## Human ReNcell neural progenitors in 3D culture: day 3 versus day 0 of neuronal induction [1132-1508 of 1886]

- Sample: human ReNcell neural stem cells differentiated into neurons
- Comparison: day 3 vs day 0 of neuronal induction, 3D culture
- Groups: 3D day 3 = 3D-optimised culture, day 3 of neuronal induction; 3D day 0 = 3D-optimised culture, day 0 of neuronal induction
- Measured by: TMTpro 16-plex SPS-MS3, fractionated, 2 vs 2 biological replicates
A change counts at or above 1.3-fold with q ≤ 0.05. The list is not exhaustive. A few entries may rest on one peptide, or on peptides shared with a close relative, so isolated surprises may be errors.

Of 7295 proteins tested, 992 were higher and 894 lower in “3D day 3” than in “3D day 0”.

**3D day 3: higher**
- CRAT Carnitine O-acetyltransferase [P43155] | 1.6x
- GALNS N-acetylgalactosamine-6-sulfatase [P34059] | 1.6x
- PALS1 Protein PALS1 [Q8N3R9] | 1.6x
- AP3B2 AP-3 complex subunit beta-2 [Q13367] | 1.6x
- VANGL1 Vang-like protein 1 [Q8TAA9] | 1.6x
- JAK2 Tyrosine-protein kinase JAK2 [O60674] | 1.6x
- SHFL Shiftless antiviral inhibitor of ribosomal frameshifting protein [Q9NUL5] | 1.6x
- ERG28 Ergosterol biosynthetic protein 28 homolog [Q9UKR5] | 1.6x
- MYO6 Unconventional myosin-VI [Q9UM54] | 1.6x
- GNA13 Guanine nucleotide-binding protein subunit alpha-13 [Q14344] | 1.6x
- TRIM47 E3 ubiquitin-protein ligase TRIM47 [Q96LD4] | 1.6x
- STK33 Serine/threonine-protein kinase 33 [Q9BYT3] | 1.6x
- INPP4A Inositol polyphosphate-4-phosphatase type I A [Q96PE3] | 1.6x
- RAB5B Ras-related protein Rab-5B [P61020] | 1.6x
- SYNM Synemin [O15061] | 1.6x
- ARSB Arylsulfatase B [P15848] | 1.6x
- LRRN1 Leucine-rich repeat neuronal protein 1 [Q6UXK5] | 1.6x
- SFXN1 Sideroflexin-1 [Q9H9B4] | 1.6x
- NLGN3 Neuroligin-3 [Q9NZ94] | 1.6x
- H6PD GDH/6PGL endoplasmic bifunctional protein [O95479] | 1.6x
- ATP1B1 Sodium/potassium-transporting ATPase subunit beta-1 [P05026] | 1.6x
- CELSR1 Cadherin EGF LAG seven-pass G-type receptor 1 [Q9NYQ6] | 1.6x
- PRXL2B Prostamide/prostaglandin F synthase [Q8TBF2] | 1.6x
- LYRM1 LYR motif-containing protein 1 [O43325] | 1.6x
- HDHD3 Haloacid dehalogenase-like hydrolase domain-containing protein 3 [Q9BSH5] | 1.6x
- EFCAB7 EF-hand calcium-binding domain-containing protein 7 [A8K855] | 1.6x
- LSAMP Limbic system-associated membrane protein [Q13449] | 1.6x
- IFT80 Intraflagellar transport protein 80 homolog [Q9P2H3] | 1.6x
- PLA2G12A Group XIIA secretory phospholipase A2 [Q9BZM1] | 1.6x
- SDR39U1 Epimerase family protein SDR39U1 [Q9NRG7] | 1.6x
- DENND6A Protein DENND6A [Q8IWF6] | 1.6x
- AHCYL1 S-adenosylhomocysteine hydrolase-like protein 1 [O43865] | 1.6x
- SAT2 Thialysine N-epsilon-acetyltransferase [Q96F10] | 1.6x
- BBS10 BBSome complex assembly protein BBS10 [Q8TAM1] | 1.6x
- FZD7 Frizzled-7 [O75084] | 1.6x
- HMGCL Hydroxymethylglutaryl-CoA lyase, mitochondrial [P35914] | 1.6x
- GSTM3 Glutathione S-transferase Mu 3 [P21266] | 1.6x
- HACD3 Very-long-chain (3R)-3-hydroxyacyl-CoA dehydratase 3 [Q9P035] | 1.6x
- EXOC6B Exocyst complex component 6B [Q9Y2D4] | 1.6x
- PCOLCE2 Procollagen C-endopeptidase enhancer 2 [Q9UKZ9] | 1.6x
- LPL Lipoprotein lipase [P06858] | 1.6x
- SDSL Serine dehydratase-like [Q96GA7] | 1.6x
- KLHL26 Kelch-like protein 26 [Q53HC5] | 1.6x
- PON2 Serum paraoxonase/arylesterase 2 [Q15165] | 1.6x
- SLC6A11 Sodium- and chloride-dependent GABA transporter 3 [P48066] | 1.6x
- RND2 Rho-related GTP-binding protein RhoN [P52198] | 1.6x
- USP30 Ubiquitin carboxyl-terminal hydrolase 30 [Q70CQ3] | 1.6x
- AHCYL2 Adenosylhomocysteinase 3 [Q96HN2] | 1.6x
- NEK1 Serine/threonine-protein kinase Nek1 [Q96PY6] | 1.6x
- C18orf32 UPF0729 protein C18orf32 [Q8TCD1] | 1.6x
- APPL2 DCC-interacting protein 13-beta [Q8NEU8] | 1.6x
- SIRT3 NAD-dependent protein deacetylase sirtuin-3, mitochondrial [Q9NTG7] | 1.6x
- UTRN Utrophin [P46939] | 1.6x
- CPT1A Carnitine O-palmitoyltransferase 1, liver isoform [P50416] | 1.6x
- OSBPL1A Oxysterol-binding protein-related protein 1 [Q9BXW6] | 1.6x
- NCALD Neurocalcin-delta [P61601] | 1.6x
- HNMT Histamine N-methyltransferase [P50135] | 1.6x
- DNAJB4 DnaJ homolog subfamily B member 4 [Q9UDY4] | 1.6x
- DECR1 2,4-dienoyl-CoA reductase [(3E)-enoyl-CoA-producing], mitochondrial [Q16698] | 1.6x
- ACOX3 Peroxisomal acyl-coenzyme A oxidase 3 [O15254] | 1.6x
- MTARC2 Mitochondrial amidoxime reducing component 2 [Q969Z3] | 1.6x
- AGO3 Protein argonaute-3 [Q9H9G7] | 1.6x
- STIM1 Stromal interaction molecule 1 [Q13586] | 1.6x
- IFFO1 Non-homologous end joining factor IFFO1 [Q0D2I5] | 1.6x
- NAGK N-acetyl-D-glucosamine kinase [Q9UJ70] | 1.6x
- OGA Protein O-GlcNAcase [O60502] | 1.6x
- PARS2 Probable proline--tRNA ligase, mitochondrial [Q7L3T8] | 1.6x
- HADHB Trifunctional enzyme subunit beta, mitochondrial [P55084] | 1.6x
- GAB1 GRB2-associated-binding protein 1 [Q13480] | 1.5x
- SPATA20 Spermatogenesis-associated protein 20 [Q8TB22] | 1.5x
- NDST3 Bifunctional heparan sulfate N-deacetylase/N-sulfotransferase 3 [O95803] | 1.5x
- GALK1 Galactokinase [P51570] | 1.5x
- IFT46 Intraflagellar transport protein 46 homolog [Q9NQC8] | 1.5x
- GSTA4 Glutathione S-transferase A4 [O15217] | 1.5x
- IQSEC1 IQ motif and SEC7 domain-containing protein 1 [Q6DN90] | 1.5x
- CKB Creatine kinase B-type [P12277] | 1.5x
- CFAP418 Cilia- and flagella-associated protein 418 [Q96NL8] | 1.5x
- LRRC8D Volume-regulated anion channel subunit LRRC8D [Q7L1W4] | 1.5x
- RMDN3 Regulator of microtubule dynamics protein 3 [Q96TC7] | 1.5x
- PFKFB2 6-phosphofructo-2-kinase/fructose-2,6-bisphosphatase 2 [O60825] | 1.5x
- RALGAPA1 Ral GTPase-activating protein subunit alpha-1 [Q6GYQ0] | 1.5x
- MPC2 Mitochondrial pyruvate carrier 2 [O95563] | 1.5x
- AUTS2 Autism susceptibility gene 2 protein [Q8WXX7] | 1.5x
- GCDH Glutaryl-CoA dehydrogenase, mitochondrial [Q92947] | 1.5x
- CPS1 Carbamoyl-phosphate synthase [ammonia], mitochondrial [P31327] | 1.5x
- CERS4 Ceramide synthase 4 [Q9HA82] | 1.5x
- TMEM63A Mechanosensitive cation channel TMEM63A [O94886] | 1.5x
- TRIP10 Cdc42-interacting protein 4 [Q15642] | 1.5x
- VWA1 von Willebrand factor A domain-containing protein 1 [Q6PCB0] | 1.5x
- COL4A1 Collagen alpha-1(IV) chain [P02462] | 1.5x
- PNPLA8 Calcium-independent phospholipase A2-gamma [Q9NP80] | 1.5x
- MECP2 Methyl-CpG-binding protein 2 [P51608] | 1.5x
- LRRC1 Leucine-rich repeat-containing protein 1 [Q9BTT6] | 1.5x
- MEST Mesoderm-specific transcript homolog protein [Q5EB52] | 1.5x
- GPR89B Golgi pH regulator B [P0CG08] | 1.5x
- ALDH7A1 Alpha-aminoadipic semialdehyde dehydrogenase [P49419] | 1.5x
- PLGRKT Plasminogen receptor (KT) [Q9HBL7] | 1.5x
- CAMLG Guided entry of tail-anchored proteins factor CAMLG [P49069] | 1.5x
- NPTN Neuroplastin [Q9Y639] | 1.5x
- CIT Citron Rho-interacting kinase [O14578] | 1.5x
- CTSD Cathepsin D [P07339] | 1.5x
- MAP1A Microtubule-associated protein 1A [P78559] | 1.5x
- HEATR5A HEAT repeat-containing protein 5A [Q86XA9] | 1.5x
- PMM1 Phosphomannomutase 1 [Q92871] | 1.5x
- TARS3 Threonine--tRNA ligase 2, cytoplasmic [A2RTX5] | 1.5x
- TM7SF2 Delta(14)-sterol reductase TM7SF2 [O76062] | 1.5x
- EPB41L5 Band 4.1-like protein 5 [Q9HCM4] | 1.5x
- KSR1 Kinase suppressor of Ras 1 [Q8IVT5] | 1.5x
- RBSN Rabenosyn-5 [Q9H1K0] | 1.5x
- MTCH1 Mitochondrial carrier homolog 1 [Q9NZJ7] | 1.5x
- RNASEL 2-5A-dependent ribonuclease [Q05823] | 1.5x
- PLA2G15 Lysosomal phospholipase A and acyltransferase [Q8NCC3] | 1.5x
- NHERF1 Na(+)/H(+) exchange regulatory cofactor NHE-RF1 [O14745] | 1.5x
- CAV2 Caveolin-2 [P51636] | 1.5x
- ALDH9A1 4-trimethylaminobutyraldehyde dehydrogenase [P49189] | 1.5x
- AGO1 Protein argonaute-1 [Q9UL18] | 1.5x
- SLC25A25 Mitochondrial adenyl nucleotide antiporter SLC25A25 [Q6KCM7] | 1.5x
- SEPTIN8 Septin-8 [Q92599] | 1.5x
- CGRRF1 Cell growth regulator with RING finger domain protein 1 [Q99675] | 1.5x
- SORCS2 VPS10 domain-containing receptor SorCS2 [Q96PQ0] | 1.5x
- MAPKBP1 Mitogen-activated protein kinase-binding protein 1 [O60336] | 1.5x
- CLCN6 H(+)/Cl(-) exchange transporter 6 [P51797] | 1.5x
- C4orf36 Uncharacterized protein C4orf36 [Q96KX1] | 1.5x
- AFG1L AFG1-like ATPase [Q8WV93] | 1.5x
- VPS13D Intermembrane lipid transfer protein VPS13D [Q5THJ4] | 1.5x
- HACD2 Very-long-chain (3R)-3-hydroxyacyl-CoA dehydratase 2 [Q6Y1H2] | 1.5x
- MEGF8 Multiple epidermal growth factor-like domains protein 8 [Q7Z7M0] | 1.5x
- GNS N-acetylglucosamine-6-sulfatase [P15586] | 1.5x
- YES1 Tyrosine-protein kinase Yes [P07947] | 1.5x
- SPA17 Sperm surface protein Sp17 [Q15506] | 1.5x
- EPM2AIP1 EPM2A-interacting protein 1 [Q7L775] | 1.5x
- CTNNB1 Catenin beta-1 [P35222] | 1.5x
- CRYZ Quinone oxidoreductase [Q08257] | 1.5x
- MLC1 Membrane protein MLC1 [Q15049] | 1.5x
- EPS8 Epidermal growth factor receptor kinase substrate 8 [Q12929] | 1.5x
- IMPACT Protein IMPACT [Q9P2X3] | 1.5x
- PLEKHA7 Pleckstrin homology domain-containing family A member 7 [Q6IQ23] | 1.5x
- PPARD Peroxisome proliferator-activated receptor delta [Q03181] | 1.5x
- CHID1 Chitinase domain-containing protein 1 [Q9BWS9] | 1.5x
- WDR47 WD repeat-containing protein 47 [O94967] | 1.5x
- DPY19L3 Protein C-mannosyl-transferase DPY19L3 [Q6ZPD9] | 1.5x
- HLA-B HLA class I histocompatibility antigen, B alpha chain [P01889] | 1.5x
- USP35 Ubiquitin carboxyl-terminal hydrolase 35 [Q9P2H5] | 1.5x
- PLXNC1 Plexin-C1 [O60486] | 1.5x
- BBS9 Protein PTHB1 [Q3SYG4] | 1.5x
- TSC22D4 TSC22 domain family protein 4 [Q9Y3Q8] | 1.5x
- SPTAN1 Spectrin alpha chain, non-erythrocytic 1 [Q13813] | 1.5x
- SCO1 Protein SCO1 homolog, mitochondrial [O75880] | 1.5x
- BCKDHA 2-oxoisovalerate dehydrogenase subunit alpha, mitochondrial [P12694] | 1.5x
- PSAT1 Phosphoserine aminotransferase [Q9Y617] | 1.5x
- IGDCC4 Immunoglobulin superfamily DCC subclass member 4 [Q8TDY8] | 1.5x
- DUSP19 Dual specificity protein phosphatase 19 [Q8WTR2] | 1.5x
- GJA1 Gap junction alpha-1 protein [P17302] | 1.5x
- CCDC120 Coiled-coil domain-containing protein 120 [Q96HB5] | 1.5x
- GNG12 Guanine nucleotide-binding protein G(I)/G(S)/G(O) subunit gamma-12 [Q9UBI6] | 1.5x
- SUFU Suppressor of fused homolog [Q9UMX1] | 1.5x
- PDLIM3 PDZ and LIM domain protein 3 [Q53GG5] | 1.5x
- PEX11B Peroxisomal membrane protein 11B [O96011] | 1.5x
- ACAA2 3-ketoacyl-CoA thiolase, mitochondrial [P42765] | 1.5x
- RRAGC Ras-related GTP-binding protein C [Q9HB90] | 1.5x
- SPIRE1 Protein spire homolog 1 [Q08AE8] | 1.5x
- AK1 Adenylate kinase isoenzyme 1 [P00568] | 1.5x
- BBS1 BBSome complex member BBS1 [Q8NFJ9] | 1.5x
- BDH1 D-beta-hydroxybutyrate dehydrogenase, mitochondrial [Q02338] | 1.5x
- BBS2 BBSome complex member BBS2 [Q9BXC9] | 1.5x
- SRSF12 Serine/arginine-rich splicing factor 12 [Q8WXF0] | 1.5x
- MAN2C1 Alpha-mannosidase 2C1 [Q9NTJ4] | 1.5x
- SULF2 Extracellular sulfatase Sulf-2 [Q8IWU5] | 1.5x
- PURA Transcriptional activator protein Pur-alpha [Q00577] | 1.5x
- MAPK8IP1 C-Jun-amino-terminal kinase-interacting protein 1 [Q9UQF2] | 1.5x
- DMAC2L ATP synthase subunit s, mitochondrial [Q99766] | 1.5x
- UACA Uveal autoantigen with coiled-coil domains and ankyrin repeats [Q9BZF9] | 1.5x
- PTPMT1 Phosphatidylglycerophosphatase and protein-tyrosine phosphatase 1 [Q8WUK0] | 1.5x
- CTSA Lysosomal protective protein [P10619] | 1.5x
- COL4A2 Collagen alpha-2(IV) chain [P08572] | 1.5x
- MAP1LC3A Microtubule-associated protein 1 light chain 3 alpha [Q9H492] | 1.5x
- SLC25A1 Tricarboxylate transport protein, mitochondrial [P53007] | 1.5x
- LRIG1 Leucine-rich repeats and immunoglobulin-like domains protein 1 [Q96JA1] | 1.5x
- IRAK4 Interleukin-1 receptor-associated kinase 4 [Q9NWZ3] | 1.5x
- HSD17B8 (3R)-3-hydroxyacyl-CoA dehydrogenase [Q92506] | 1.5x
- IDH2 Isocitrate dehydrogenase [NADP], mitochondrial [P48735] | 1.5x
- DAB2IP Disabled homolog 2-interacting protein [Q5VWQ8] | 1.5x
- GRHPR Glyoxylate reductase/hydroxypyruvate reductase [Q9UBQ7] | 1.5x
- ANKRD13A Ankyrin repeat domain-containing protein 13A [Q8IZ07] | 1.5x
- PPOX Protoporphyrinogen oxidase [P50336] | 1.5x
- SEMA4B Semaphorin-4B [Q9NPR2] | 1.5x
- MBOAT7 Membrane-bound acylglycerophosphatidylinositol O-acyltransferase MBOAT7 [Q96N66] | 1.5x
- TLN2 Talin-2 [Q9Y4G6] | 1.5x

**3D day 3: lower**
- ATRIP ATR-interacting protein [Q8WXE1] | 1.5x
- LRRFIP1 Leucine-rich repeat flightless-interacting protein 1 [Q32MZ4] | 1.5x
- INTS9 Integrator complex subunit 9 [Q9NV88] | 1.5x
- WDR62 WD repeat-containing protein 62 [O43379] | 1.5x
- RPAP3 RNA polymerase II-associated protein 3 [Q9H6T3] | 1.5x
- CAPRIN1 Caprin-1 [Q14444] | 1.5x
- REPIN1 DNA-binding protein REPIN1 [Q9BWE0] | 1.5x
- CDKN2A Cyclin-dependent kinase inhibitor 2A [P42771] | 1.5x
- CASP8 Caspase-8 [Q14790] | 1.5x
- RPRD1A Regulation of nuclear pre-mRNA domain-containing protein 1A [Q96P16] | 1.5x
- DNAJC7 DnaJ homolog subfamily C member 7 [Q99615] | 1.5x
- MTFR1 Mitochondrial fission regulator 1 [Q15390] | 1.5x
- L3MBTL2 Lethal(3)malignant brain tumor-like protein 2 [Q969R5] | 1.5x
- STX10 Syntaxin-10 [O60499] | 1.5x
- TXLNG Gamma-taxilin [Q9NUQ3] | 1.5x
- RIOK1 Serine/threonine-protein kinase RIO1 [Q9BRS2] | 1.5x
- NCOA3 Nuclear receptor coactivator 3 [Q9Y6Q9] | 1.5x
- CPNE7 Copine-7 [Q9UBL6] | 1.5x
- NOC3L Nucleolar complex protein 3 homolog [Q8WTT2] | 1.5x
- DDX54 ATP-dependent RNA helicase DDX54 [Q8TDD1] | 1.5x
- RRP12 RRP12-like protein [Q5JTH9] | 1.5x
- ELL RNA polymerase II elongation factor ELL [P55199] | 1.5x
- MAK16 Protein MAK16 homolog [Q9BXY0] | 1.5x
- MTCL1 Microtubule cross-linking factor 1 [Q9Y4B5] | 1.5x
- REXO2 Oligoribonuclease, mitochondrial [Q9Y3B8] | 1.5x
- NAT10 RNA cytidine acetyltransferase [Q9H0A0] | 1.5x
- DDX27 Probable ATP-dependent RNA helicase DDX27 [Q96GQ7] | 1.5x
- KRR1 KRR1 small subunit processome component homolog [Q13601] | 1.5x
- TRUB2 Pseudouridylate synthase TRUB2, mitochondrial [O95900] | 1.5x
- PAK1IP1 p21-activated protein kinase-interacting protein 1 [Q9NWT1] | 1.5x
- RANGAP1 Ran GTPase-activating protein 1 [P46060] | 1.5x
- IMP4 U3 small nucleolar ribonucleoprotein protein IMP4 [Q96G21] | 1.5x
- NACA Nascent polypeptide-associated complex subunit alpha [Q13765] | 1.5x
- POM121 Nuclear envelope pore membrane protein POM 121 [Q96HA1] | 1.5x
- PPP4R1 Serine/threonine-protein phosphatase 4 regulatory subunit 1 [Q8TF05] | 1.5x
- TADA3 Transcriptional adapter 3 [O75528] | 1.5x
- NUDC Nuclear migration protein nudC [Q9Y266] | 1.5x
- TTC19 Tetratricopeptide repeat protein 19, mitochondrial [Q6DKK2] | 1.5x
- DIAPH1 Protein diaphanous homolog 1 [O60610] | 1.5x
- EIF2A Eukaryotic translation initiation factor 2A [Q9BY44] | 1.5x
- NOL8 Nucleolar protein 8 [Q76FK4] | 1.5x
- TBRG4 FAST kinase domain-containing protein 4 [Q969Z0] | 1.5x
- SETD7 Histone-lysine N-methyltransferase SETD7 [Q8WTS6] | 1.5x
- PAPSS1 Bifunctional 3'-phosphoadenosine 5'-phosphosulfate synthase 1 [O43252] | 1.5x
- ARHGAP31 Rho GTPase-activating protein 31 [Q2M1Z3] | 1.5x
- DTX3L E3 ubiquitin-protein ligase DTX3L [Q8TDB6] | 1.5x
- PITRM1 Presequence protease, mitochondrial [Q5JRX3] | 1.5x
- ATP6V0A2 V-type proton ATPase 116 kDa subunit a 2 [Q9Y487] | 1.5x
- PTS 6-pyruvoyl tetrahydrobiopterin synthase [Q03393] | 1.5x
- PRRC2C Protein PRRC2C [Q9Y520] | 1.5x
- GEMIN4 Gem-associated protein 4 [P57678] | 1.5x
- PPM1G Protein phosphatase 1G [O15355] | 1.5x
- TXNDC9 Thioredoxin domain-containing protein 9 [O14530] | 1.5x
- PQBP1 Polyglutamine-binding protein 1 [O60828] | 1.5x
- REXO4 RNA exonuclease 4 [Q9GZR2] | 1.5x
- ATXN2L Ataxin-2-like protein [Q8WWM7] | 1.5x
- POLR3C DNA-directed RNA polymerase III subunit RPC3 [Q9BUI4] | 1.5x
- POLR2H DNA-directed RNA polymerases I, II, and III subunit RPABC3 [P52434] | 1.5x
- YME1L1 ATP-dependent zinc metalloprotease YME1L1 [Q96TA2] | 1.5x
- BCL7B B-cell CLL/lymphoma 7 protein family member B [Q9BQE9] | 1.5x
- MRPS35 Small ribosomal subunit protein mS35 [P82673] | 1.5x
- SIPA1L3 Signal-induced proliferation-associated 1-like protein 3 [O60292] | 1.5x
- BCAT1 Branched-chain-amino-acid aminotransferase, cytosolic [P54687] | 1.5x
- C18orf21 UPF0711 protein C18orf21 [Q32NC0] | 1.5x
- FNDC3B Fibronectin type III domain-containing protein 3B [Q53EP0] | 1.5x
- TUT1 Speckle targeted PIP5K1A-regulated poly(A) polymerase [Q9H6E5] | 1.5x
- PABPN1 Polyadenylate-binding protein 2 [Q86U42] | 1.5x
- BAZ2B Bromodomain adjacent to zinc finger domain protein 2B [Q9UIF8] | 1.5x
- MSH2 DNA mismatch repair protein Msh2 [P43246] | 1.5x
- PPID Peptidyl-prolyl cis-trans isomerase D [Q08752] | 1.5x
- SLC35B2 Adenosine 3'-phospho 5'-phosphosulfate transporter 1 [Q8TB61] | 1.5x
- SMAP2 Stromal membrane-associated protein 2 [Q8WU79] | 1.5x
- IL1RAP Interleukin-1 receptor accessory protein [Q9NPH3] | 1.5x
- IDE Insulin-degrading enzyme [P14735] | 1.5x
- TIA1 Cytotoxic granule associated RNA binding protein TIA1 [P31483] | 1.5x
- NGEF Ephexin-1 [Q8N5V2] | 1.5x
- FKBP14 Peptidyl-prolyl cis-trans isomerase FKBP14 [Q9NWM8] | 1.5x
- MEA1 Male-enhanced antigen 1 [Q16626] | 1.5x
- ABT1 Activator of basal transcription 1 [Q9ULW3] | 1.5x
- SET Protein SET [Q01105] | 1.5x
- NUP50 Nuclear pore complex protein Nup50 [Q9UKX7] | 1.5x
- ZNF330 Zinc finger protein 330 [Q9Y3S2] | 1.5x
- DDX41 Probable ATP-dependent RNA helicase DDX41 [Q9UJV9] | 1.5x
- MTRR Methionine synthase reductase [Q9UBK8] | 1.5x
- PDLIM1 PDZ and LIM domain protein 1 [O00151] | 1.5x
- PNMA8A Paraneoplastic antigen-like protein 8A [Q86V59] | 1.5x
- NOL10 Nucleolar protein 10 [Q9BSC4] | 1.5x
- CEP44 Centrosomal protein of 44 kDa [Q9C0F1] | 1.5x
- VBP1 Prefoldin subunit 3 [P61758] | 1.5x
- SASH1 SAM and SH3 domain-containing protein 1 [O94885] | 1.5x
- POLDIP3 Polymerase delta-interacting protein 3 [Q9BY77] | 1.5x
- IMPA2 Inositol monophosphatase 2 [O14732] | 1.5x
- STARD13 StAR-related lipid transfer protein 13 [Q9Y3M8] | 1.4x
- PDZRN3 E3 ubiquitin-protein ligase PDZRN3 [Q9UPQ7] | 1.4x
- ABCF2 ATP-binding cassette sub-family F member 2 [Q9UG63] | 1.4x
- CGN Cingulin [Q9P2M7] | 1.4x
- TXNDC8 Thioredoxin domain-containing protein 8 [Q6A555] | 1.4x
- TPT1 Translationally-controlled tumor protein [P13693] | 1.4x
- DDX31 ATP-dependent DNA helicase DDX31 [Q9H8H2] | 1.4x
- GOLPH3 Golgi phosphoprotein 3 [Q9H4A6] | 1.4x
- KANK1 KN motif and ankyrin repeat domain-containing protein 1 [Q14678] | 1.4x
- EED Polycomb protein EED [O75530] | 1.4x
- LPGAT1 Acyl-CoA:lysophosphatidylglycerol acyltransferase 1 [Q92604] | 1.4x
- PIN4 Peptidyl-prolyl cis-trans isomerase NIMA-interacting 4 [Q9Y237] | 1.4x
- PNKP Bifunctional polynucleotide phosphatase/kinase [Q96T60] | 1.4x
- UPP1 Uridine phosphorylase 1 [Q16831] | 1.4x
- PRTFDC1 Phosphoribosyltransferase domain-containing protein 1 [Q9NRG1] | 1.4x
- LEO1 RNA polymerase-associated protein LEO1 [Q8WVC0] | 1.4x
- ZBTB10 Zinc finger and BTB domain-containing protein 10 [Q96DT7] | 1.4x
- PFDN2 Prefoldin subunit 2 [Q9UHV9] | 1.4x
- TRABD TraB domain-containing protein [Q9H4I3] | 1.4x
- AHSA1 Activator of 90 kDa heat shock protein ATPase homolog 1 [O95433] | 1.4x
- PARP4 Protein mono-ADP-ribosyltransferase PARP4 [Q9UKK3] | 1.4x
- AAGAB Alpha- and gamma-adaptin-binding protein p34 [Q6PD74] | 1.4x
- TAF10 Transcription initiation factor TFIID subunit 10 [Q12962] | 1.4x
- UTP6 U3 small nucleolar RNA-associated protein 6 homolog [Q9NYH9] | 1.4x
- DNTTIP1 Deoxynucleotidyltransferase terminal-interacting protein 1 [Q9H147] | 1.4x
- IGFBP3 Insulin-like growth factor-binding protein 3 [P17936] | 1.4x
- TAF15 TATA-binding protein-associated factor 2N [Q92804] | 1.4x
- DDX20 Probable ATP-dependent RNA helicase DDX20 [Q9UHI6] | 1.4x
- CBX3 Chromobox protein homolog 3 [Q13185] | 1.4x
- M6PR Cation-dependent mannose-6-phosphate receptor [P20645] | 1.4x
- DDX24 ATP-dependent RNA helicase DDX24 [Q9GZR7] | 1.4x
- CCNT1 Cyclin-T1 [O60563] | 1.4x
- PRPF18 Pre-mRNA-splicing factor 18 [Q99633] | 1.4x
- ANKRD11 Ankyrin repeat domain-containing protein 11 [Q6UB99] | 1.4x
- YTHDF3 YTH domain-containing family protein 3 [Q7Z739] | 1.4x
- AVEN Cell death regulator Aven [Q9NQS1] | 1.4x
- IBTK Inhibitor of Bruton tyrosine kinase [Q9P2D0] | 1.4x
- USP10 Ubiquitin carboxyl-terminal hydrolase 10 [Q14694] | 1.4x
- OGT UDP-N-acetylglucosamine--peptide N-acetylglucosaminyltransferase 110 kDa subunit [O15294] | 1.4x
- NAP1L1 Nucleosome assembly protein 1-like 1 [P55209] | 1.4x
- IK Protein Red [Q13123] | 1.4x
- PABPC4 Polyadenylate-binding protein 4 [Q13310] | 1.4x
- GOSR1 Golgi SNAP receptor complex member 1 [O95249] | 1.4x
- HDAC3 Histone deacetylase 3 [O15379] | 1.4x
- ZNHIT6 Box C/D snoRNA protein 1 [Q9NWK9] | 1.4x
- PAPSS2 Bifunctional 3'-phosphoadenosine 5'-phosphosulfate synthase 2 [O95340] | 1.4x
- RBM34 RNA-binding protein 34 [P42696] | 1.4x
- TMPO Lamina-associated polypeptide 2, isoform alpha [P42166] | 1.4x
- TFRC Transferrin receptor protein 1 [P02786] | 1.4x
- ASDURF ASNSD1 upstream open reading frame protein [L0R819] | 1.4x
- RFC5 Replication factor C subunit 5 [P40937] | 1.4x
- PTN Pleiotrophin [P21246] | 1.4x
- DRG1 Developmentally-regulated GTP-binding protein 1 [Q9Y295] | 1.4x
- FASTKD5 FAST kinase domain-containing protein 5, mitochondrial [Q7L8L6] | 1.4x
- CIC Protein capicua homolog [Q96RK0] | 1.4x
- TOP1 DNA topoisomerase 1 [P11387] | 1.4x
- ASB6 Ankyrin repeat and SOCS box protein 6 [Q9NWX5] | 1.4x
- NLN Neurolysin, mitochondrial [Q9BYT8] | 1.4x
- MAD2L2 Mitotic spindle assembly checkpoint protein MAD2B [Q9UI95] | 1.4x
- BRD4 Bromodomain-containing protein 4 [O60885] | 1.4x
- DHX16 Pre-mRNA-splicing factor ATP-dependent RNA helicase DHX16 [O60231] | 1.4x
- QTRT1 Queuine tRNA-ribosyltransferase catalytic subunit 1 [Q9BXR0] | 1.4x
- COA7 Cytochrome c oxidase assembly factor 7 [Q96BR5] | 1.4x
- PIH1D1 PIH1 domain-containing protein 1 [Q9NWS0] | 1.4x
- SF3A3 Splicing factor 3A subunit 3 [Q12874] | 1.4x
- PCNP PEST proteolytic signal-containing nuclear protein [Q8WW12] | 1.4x
- RBM42 RNA-binding protein 42 [Q9BTD8] | 1.4x
- PPP4R2 Serine/threonine-protein phosphatase 4 regulatory subunit 2 [Q9NY27] | 1.4x
- PHF6 PHD finger protein 6 [Q8IWS0] | 1.4x
- ZEB1 Zinc finger E-box-binding homeobox 1 [P37275] | 1.4x
- RBM27 RNA-binding protein 27 [Q9P2N5] | 1.4x
- PLOD3 Multifunctional procollagen lysine hydroxylase and glycosyltransferase LH3 [O60568] | 1.4x
- PHF23 PHD finger protein 23 [Q9BUL5] | 1.4x
- CACUL1 CDK2-associated and cullin domain-containing protein 1 [Q86Y37] | 1.4x
- CHORDC1 Cysteine and histidine-rich domain-containing protein 1 [Q9UHD1] | 1.4x
- URB2 Unhealthy ribosome biogenesis protein 2 homolog [Q14146] | 1.4x
- DNAJC21 DnaJ homolog subfamily C member 21 [Q5F1R6] | 1.4x
- ASNS Asparagine synthetase [glutamine-hydrolyzing] [P08243] | 1.4x
- FASN Fatty acid synthase [P49327] | 1.4x
- RPP30 Ribonuclease P protein subunit p30 [P78346] | 1.4x
- RBBP7 Histone-binding protein RBBP7 [Q16576] | 1.4x
- RPS15 Small ribosomal subunit protein uS19 [P62841] | 1.4x
- NUDT1 Oxidized purine nucleoside triphosphate hydrolase [P36639] | 1.4x
- LARP4 La-related protein 4 [Q71RC2] | 1.4x
- ADSS2 Adenylosuccinate synthetase isozyme 2 [P30520] | 1.4x
- MTERF3 Transcription termination factor 3, mitochondrial [Q96E29] | 1.4x
- MAP3K20 Mitogen-activated protein kinase kinase kinase 20 [Q9NYL2] | 1.4x
- LARP1 La-related protein 1 [Q6PKG0] | 1.4x
- OSTM1 Osteopetrosis-associated transmembrane protein 1 [Q86WC4] | 1.4x
- UCHL5 Ubiquitin carboxyl-terminal hydrolase isozyme L5 [Q9Y5K5] | 1.4x
- SLC1A5 Neutral amino acid transporter B(0) [Q15758] | 1.4x
- ORC3 Origin recognition complex subunit 3 [Q9UBD5] | 1.4x
- PAF1 RNA polymerase II-associated factor 1 homolog [Q8N7H5] | 1.4x
- DEK Protein DEK [P35659] | 1.4x
- CHERP Calcium homeostasis endoplasmic reticulum protein [Q8IWX8] | 1.4x
- GRPEL1 GrpE protein homolog 1, mitochondrial [Q9HAV7] | 1.4x
- TRMT6 tRNA (adenine(58)-N(1))-methyltransferase non-catalytic subunit TRM6 [Q9UJA5] | 1.4x